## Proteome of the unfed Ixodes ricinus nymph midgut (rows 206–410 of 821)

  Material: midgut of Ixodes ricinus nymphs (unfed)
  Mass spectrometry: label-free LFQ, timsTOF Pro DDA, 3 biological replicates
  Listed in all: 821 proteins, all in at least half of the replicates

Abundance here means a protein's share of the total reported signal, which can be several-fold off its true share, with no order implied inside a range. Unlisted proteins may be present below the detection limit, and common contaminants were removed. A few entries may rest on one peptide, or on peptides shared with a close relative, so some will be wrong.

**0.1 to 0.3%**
gene or accession	protein
A0A0K8RBZ0	Putative secreted protein
A0A0K8RIY6	Putative ciboulot
A0A0K8RKW5	60S ribosomal protein L13
JAP73996.1	putative 40s ribosomal protein s27a, partial
V5I1U7	Putative tropomyosin

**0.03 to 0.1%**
id	name
A0A090XC04	Coiled-coil tumor protein d52
A0A090XC63	Moesin/ezrin/radixin homolog 1
A0A090XD08	F-actin-capping protein subunit alpha
A0A0K8R3X9	Putative metalloexopeptidase
A0A0K8R5P4	Putative zinc-binding protein of the histidine triad hit family
A0A0K8R705	Putative elongation factor 1 beta/delta chain
A0A0K8R7J5	Putative alkyl hydroperoxide reductase thiol specific antioxidant
A0A0K8R7N7	Putative cytotoxin-like protein
A0A0K8R801	Putative vacuolar h+-atpase v1 sector subunit e
A0A0K8R804	Putative 60s ribosomal protein l10
A0A0K8R833	MICOS complex subunit
A0A0K8R9B7	Mitochondrial import receptor subunit TOM22 homolog
A0A0K8R9G0	RNA-binding protein 8A
A0A0K8R9U9	Peptidyl-prolyl cis-trans isomerase
A0A0K8R9X1	Putative long chain fatty acid acyl-coa ligase
A0A0K8RAB2	Putative ribosomal protein s19
A0A0K8RAM0	60S ribosomal protein L9
A0A0K8RBJ4	Thioredoxin domain-containing protein 17
A0A0K8RC33	40S ribosomal protein S23
A0A0K8RCP6	Putative macrophage migration inhibitory factor
A0A0K8RD43	Putative ribosomal protein
A0A0K8RE86	Putative heat shock protein
A0A0K8RFP6	Putative diacetyl reductase/l-xylulose reductase
A0A0K8RG94	Putative nadh:ubiquinone oxidoreductase ndufs8/23 kDa subunit
A0A0K8RGF8	Putative 40s ribosomal protein s3
A0A0K8RH26	Putative basic tail protein
A0A0K8RHA6	LMWPc domain-containing protein
A0A0K8RHD9	Putative pgfg repeat protein
A0A0K8RHR7	T-complex protein 1 subunit gamma
A0A0K8RHS7	Putative microplusin
A0A0K8RHU7	Coiled-coil domain-containing protein 58
A0A0K8RID7	Elongation factor 1-alpha
A0A0K8RJ61	Putative 26s proteasome regulatory complex atpase rpt3
A0A0K8RKI9	Aspartate aminotransferase
A0A0K8RKK9	Putative glutaredoxin
A0A0K8RLV6	Putative 40s ribosomal protein s16
A0A0K8RNH6	60S ribosomal protein L29
A0A0K8RNJ8	Complex III subunit VII
A0A0K8RNS1	Putative thioredoxin-like protein
A0A0K8RP08	Putative cuticular protein
A0A0K8RPP2	Putative collagen alpha chain type iv
A0A0K8RPZ8	Putative antigen 5 protein
A0A0K8RQF4	40S ribosomal protein S17
A0A0K8RQI7	Putative mitochondrial/chloroplast ribosomal protein l12
A0A131XXH7	Proteasome subunit alpha type
A0A131Y250	Triosephosphate isomerase
A0A147BHT0	Putative rna-binding protein hnrnp-m
A0A147BI36	Basic tail protein
A0A147BMG4	Putative antigen b membrane protein
A0A147BSS4	Putative biotinidase and vanin
A0A6B0VAD8	Putative conserved secreted protein
A0A6B0VE95	Succinyl-CoA:3-ketoacid-coenzyme A transferase
A0A6B0VFF1	Putative adhesion-type protein
E5D589	Ir86-1 protein
Irseq_1031838	
Irseq_1038083	putative protein - signalP detected SAMPLES: mean_LFQ_UF_n-19, mean_LFQ_14AD_n-19, mean_LFQ_4wAD_n-20
Irseq_1038832	putative nad-dependent malate dehydrogenase SAMPLES: mean_LFQ_UF_n-19, mean_LFQ_2D_n-20, mean_LFQ_FF_n-21, mean_LFQ_14AD_n-19, mean_LFQ_4wAD_n-19
Irseq_1056490	putative cathepsin d SAMPLES: mean_LFQ_UF_n-19, mean_LFQ_2D_n-20, mean_LFQ_FF_n-20, mean_LFQ_14AD_n-20, mean_LFQ_4wAD_n-21
Irseq_1206280	putative ubiquitin-like modifier-activating enzyme 1 SAMPLES: mean_LFQ_UF_n-19, mean_LFQ_2D_n-19, mean_LFQ_FF_n-20, mean_LFQ_14AD_n-18, mean_LFQ_4wAD_n-19
Irseq_1243509	putative cystathionine beta-lyases/cystathionine gamma-synthase SAMPLES: mean_LFQ_UF_n-19, mean_LFQ_FF_n-21, mean_LFQ_14AD_n-20, mean_LFQ_4wAD_n-20
Irseq_473567	putative proteasome alpha type 5 SAMPLES: mean_LFQ_UF_n-19, mean_LFQ_2D_n-19, mean_LFQ_FF_n-19, mean_LFQ_14AD_n-18, mean_LFQ_4wAD_n-18
Irseq_635966	putative translation initiation factor SAMPLES: mean_LFQ_UF_n-19, mean_LFQ_2D_n-19
Irseq_638815	putative polyprotein - probable fragment SAMPLES: mean_LFQ_UF_n-19, mean_LFQ_2D_n-19, mean_LFQ_FF_n-19, mean_LFQ_14AD_n-20, mean_LFQ_4wAD_n-20
Irseq_650199	putative mitochondrial import inner membrane transloc SAMPLES: mean_LFQ_UF_n-19, mean_LFQ_2D_n-19, mean_LFQ_FF_n-18
Irseq_661697	putative beta-keto acyl carrier protein reductase SAMPLES: mean_LFQ_UF_n-19, mean_LFQ_2D_n-19, mean_LFQ_FF_n-20, mean_LFQ_14AD_n-19
Irseq_666776	putative glutathione s-transferase SAMPLES: mean_LFQ_UF_n-20, mean_LFQ_FF_n-17, mean_LFQ_14AD_n-19, mean_LFQ_4wAD_n-20
Irseq_668728	
Irseq_671632	putative electron transfer flavoprotein SAMPLES: mean_LFQ_UF_n-19, mean_LFQ_2D_n-18, mean_LFQ_FF_n-19, mean_LFQ_14AD_n-19, mean_LFQ_4wAD_n-19
Irseq_678162	putative aconitase/aconitase aconitase superfamily SAMPLES: mean_LFQ_UF_n-20, mean_LFQ_2D_n-18, mean_LFQ_FF_n-20, mean_LFQ_14AD_n-20, mean_LFQ_4wAD_n-20
Irseq_697773	putative carbonyl reductase SAMPLES: mean_LFQ_UF_n-19, mean_LFQ_2D_n-18, mean_LFQ_FF_n-18, mean_LFQ_14AD_n-18, mean_LFQ_4wAD_n-19
Irseq_698538	
Irseq_699730	
Irseq_700945	putative 60s ribosomal protein l7ae SAMPLES: mean_LFQ_UF_n-19, mean_LFQ_2D_n-19, mean_LFQ_FF_n-19, mean_LFQ_4wAD_n-17
Irseq_719921	putative low molecular weight phosphotyrosine protein phosphatase isoform 1 SAMPLES: mean_LFQ_UF_n-19, mean_LFQ_2D_n-18
Irseq_741641	putative protein - signalP detected - 3 predicted membrane helices SAMPLES: mean_LFQ_UF_n-20, mean_LFQ_2D_n-17
Irseq_742764	putative rab protein geranylgeranyltransferase component a SAMPLES: mean_LFQ_UF_n-19, mean_LFQ_2D_n-19, mean_LFQ_FF_n-20, mean_LFQ_14AD_n-19, mean_LFQ_4wAD_n-20
Irseq_770115	
Irseq_773837	
Irseq_778231	
Irseq_780799	putative mitochondrial import inner membrane translocase SAMPLES: mean_LFQ_UF_n-19, mean_LFQ_2D_n-20, mean_LFQ_FF_n-18
Irseq_780802	putative cathepsin b - signalP detected SAMPLES: mean_LFQ_UF_n-20, mean_LFQ_2D_n-20, mean_LFQ_FF_n-22, mean_LFQ_14AD_n-21, mean_LFQ_4wAD_n-21
Irseq_798526	putative manganese superoxide dismutase ixodes ricinus SAMPLES: mean_LFQ_UF_n-20, mean_LFQ_2D_n-16
Irseq_832845	putative pyruvate dehydrogenase complex dihydrolipoamide acetyltransferase SAMPLES: mean_LFQ_UF_n-19, mean_LFQ_2D_n-19, mean_LFQ_FF_n-19
Irseq_837562	putative rna-binding protein fusilli - probable fragment SAMPLES: mean_LFQ_UF_n-19, mean_LFQ_2D_n-20, mean_LFQ_FF_n-19, mean_LFQ_4wAD_n-18
Irseq_851241	putative ubiquinone oxidoreductase SAMPLES: mean_LFQ_UF_n-19, mean_LFQ_2D_n-18, mean_LFQ_FF_n-18
Irseq_851368	putative titin - 10 OH-glycosylation sites SAMPLES: mean_LFQ_UF_n-20, mean_LFQ_2D_n-19, mean_LFQ_FF_n-21, mean_LFQ_4wAD_n-18
Irseq_871816	putative polyc-binding alphacp-1 SAMPLES: mean_LFQ_UF_n-18, mean_LFQ_2D_n-19, mean_LFQ_FF_n-18, mean_LFQ_4wAD_n-17
Irseq_876176	
Irseq_880816	
Irseq_901106	putative citrate synthase SAMPLES: mean_LFQ_UF_n-19, mean_LFQ_2D_n-18, mean_LFQ_FF_n-20, mean_LFQ_14AD_n-17
Irseq_902451	putative eukaryotic translation initiation factor 4e binding protein - probable fragment - 10 OH-glycosylation sites SAMPLES: mean_LFQ_UF_n-19, mean_LFQ_2D_n-19
Irseq_914318	
Irseq_927868	putative cytochrome b5 domain-containing protein - signalP detected SAMPLES: mean_LFQ_UF_n-19, mean_LFQ_2D_n-20, mean_LFQ_FF_n-19
Irseq_941602	putative ca2+-binding actin-bundling protein actinin SAMPLES: mean_LFQ_UF_n-20, mean_LFQ_2D_n-20, mean_LFQ_FF_n-21, mean_LFQ_14AD_n-19, mean_LFQ_4wAD_n-19
Irseq_944464	putative alpha-catenin - probable fragment SAMPLES: mean_LFQ_UF_n-20, mean_LFQ_2D_n-19, mean_LFQ_FF_n-19, mean_LFQ_14AD_n-18, mean_LFQ_4wAD_n-19
Irseq_944837	putative rna-binding protein musashi SAMPLES: mean_LFQ_UF_n-19, mean_LFQ_2D_n-20, mean_LFQ_FF_n-19, mean_LFQ_14AD_n-18, mean_LFQ_4wAD_n-18
Irseq_953279	
Irseq_958027	putative nad+ adp-ribosyltransferase - probable fragment SAMPLES: mean_LFQ_UF_n-19, mean_LFQ_FF_n-16
Irseq_968584	putative acetyl-coa hydrolase SAMPLES: mean_LFQ_UF_n-19, mean_LFQ_FF_n-17, mean_LFQ_14AD_n-17, mean_LFQ_4wAD_n-19
Irseq_999511	putative l-idonate 5-dehydrogenase SAMPLES: mean_LFQ_UF_n-19, mean_LFQ_2D_n-18, mean_LFQ_FF_n-20, mean_LFQ_14AD_n-19, mean_LFQ_4wAD_n-19
JAB69137.1	putative trypsin inhibitor like cysteine rich domain protein
JAB74633.1	putative 40s ribosomal protein s27
JAB75675.1	putative spectrin beta chain
JAB79015.1	putative muscle-specific protein
JAB80468.1	putative u2 snrnp splicing factor small subunit
JAP68959.1	putative elongation factor tu mitochondrial
JAP69104.1	putative cytosol aminopeptidase, partial
JAP69727.1	putative ras gtpase-activating protein-binding protein 2-like isoform x3
JAP70285.1	putative cytochrome c oxidase polypeptide iv
JAP70297.1	putative heat shock protein
JAP70770.1	putative sulfotransferase, partial
JAP71027.1	putative beta tubulin
JAP71123.1	putative sulfotransferase
JAP71175.1	putative 26s protease regulatory subunit 6a-like protein, partial
JAP71804.1	putative pfkb family carbohydrate kinase
JAP71807.1	putative conserved plasma membrane protein
JAP71858.1	putative ubiquinone oxidoreductase ndufa2/b8 subunit
JAP71861.1	putative aldehyde dehydrogenase, partial
JAP71864.1	putative pyruvate kinase
JAP71892.1	putative chaperonin complex component tcp-1 theta subunit cct8
JAP71918.1	putative gtpase ran/tc4/gsp1 nuclear protein
JAP71938.1	putative nadh-ubiquinone oxidoreductase ndufs3/30 kda subunit
JAP71959.1	putative g-protein beta subunit
JAP71975.1	putative multifunctional chaperone 14-3-3 family
JAP72036.1	putative 5'-phosphoribosylglycinamide formyltransferase
JAP72063.1	putative enoyl-coa hydratase
JAP72573.1	putative succinate dehydrogenase flavoprotein subunit, partial
JAP72574.1	putative talin, partial
JAP72904.1	putative adenylate kinase
JAP72974.1	putative enoyl-coa hydratase, partial
JAP73006.1	putative creatine kinase, partial
JAP73081.1	putative dihydrolipoamide succinyltransferase 2-oxoglutarate dehydrogenase e2 subunit
JAP73105.1	putative histone 2a
JAP73139.1	putative ubiquinone oxidoreductase ndufa7/b14.5a subunit
JAP73565.1	putative ribosome-binding protein 1
JAP73976.1	putative translation initiation factor 5a
JAP73989.1	putative 40s ribosomal protein s10
JAP73992.1	putative ribosomal protein l27a
JAP74042.1	putative secreted protein, partial
JAP74331.1	putative neural cell adhesion molecule l1, partial
JAP74909.1	putative ribosomal protein s7, partial
JAP74937.1	putative cystatin-2 precursor, partial
JAP75080.1	putative dna-directed rna polymerase i subunit rpa49-like protein
JAP75165.1	putative prostamide/prostaglandin f synthase, partial
JAP75195.1	putative secreted protein precursor
JAP75366.1	putative heat shock protein
rpl32	60S ribosomal protein L32
seqSigP-1049489	putative cytotoxin - signalP detected SAMPLES: mean_LFQ_UF_n-19
seqSigP-1056692	putative vitellogenin-1 - signalP detected SAMPLES: mean_LFQ_UF_n-19, mean_LFQ_FF_n-21, mean_LFQ_14AD_n-22, mean_LFQ_4wAD_n-23
seqSigP-1091517	putative kunitz - signalP detected SAMPLES: mean_LFQ_UF_n-19, mean_LFQ_2D_n-19, mean_LFQ_FF_n-19, mean_LFQ_14AD_n-19, mean_LFQ_4wAD_n-19
seqSigP-1101702	Conserved secreted protein precursor SAMPLES: mean_LFQ_UF_n-19, mean_LFQ_2D_n-19, mean_LFQ_FF_n-21, mean_LFQ_14AD_n-21, mean_LFQ_4wAD_n-20
seqSigP-626681	putative cathepsin b - signalP detected SAMPLES: mean_LFQ_UF_n-19
seqSigP-679460	putative protein - signalP detected SAMPLES: mean_LFQ_UF_n-19, mean_LFQ_2D_n-18
seqSigP-699861	
seqSigP-700143	putative microplusin preprotein ixodes ricinus - signalP detected SAMPLES: mean_LFQ_UF_n-19
seqSigP-736507	putative glycine cleavage system h protein lipoate-binding SAMPLES: mean_LFQ_UF_n-19, mean_LFQ_2D_n-20, mean_LFQ_FF_n-20, mean_LFQ_14AD_n-19, mean_LFQ_4wAD_n-18
seqSigP-830581	
V5GJN1	Putative vitellogenin-2
V5GM17	Putative secreted protein
V5GWK8	Eukaryotic translation initiation factor 3 subunit A
V5H088	Putative sulfotransferase
V5H0J6	OCIA domain-containing protein
V5H0V0	Putative phosphoglucomutase
V5H217	Beta-hexosaminidase
V5H8F9	Solute carrier organic anion transporter family member
V5H983	Phospholipase B-like
V5H9R8	Putative 3-ketoacyl-coa thiolase
V5HBF4	cobW domain-containing protein
V5HCY8	Putative nebulin repeat protein
V5HDT5	Putative cathepsin b
V5HFD4	Putative serine protease-like protein
V5HH33	Putative 26s proteasome regulatory complex atpase rpt5
V5HK87	40S ribosomal protein S7
V5HKG2	60S ribosomal protein L34
V5HNY8	Putative mam domain protein
V5HPS8	Putative actin-binding lim zn-finger protein limatin involved in axon guidance
V5HQC3	Putative myosin regulatory light chain ef-hand protein superfamily
V5HQC5	Putative vigilin
V5HQX6	Putative splicing factor proline-and glutamine-rich
V5HRQ3	T-complex protein 1 subunit eta
V5HU04	Putative safb-like transcription modulator
V5HVD8	Putative ventricular cardiac muscle cell development
V5HVJ7	Putative small heat shock protein ii
V5HXI6	Putative nucleolar and coiled-body phosphoprotein 1
V5HYR3	Putative prohibitins and stomatins of the pid superfamily
V5I066	Putative heteroproteinous nuclear ribonucleoprotein u-like 1
V5I100	60S ribosomal protein L23
V5I135	Putative alpha crystallins
V5I185	Uncharacterized protein
V5I2E3	Putative proteasome 25 kDa subunit protein
V5I5E9	Putative vesicle-associated membrane protein/synaptobrevin-binding protein
V5IER4	40S ribosomal protein S9
V5IES6	Putative peritrophic membrane chitin binding protein
V5IF88	Probable methylmalonate-semialdehyde dehydrogenase
V5IFB6	Integrin beta
V5IFH4	Putative heat shock protein 105 kDa
V5IHW2	Peptidyl-prolyl cis-trans isomerase
V5II49	Putative cytochrome c oxidase subunit vib isoform 1
V5IK07	Serine/arginine-rich splicing factor 2
V5IK37	S-adenosylmethionine synthase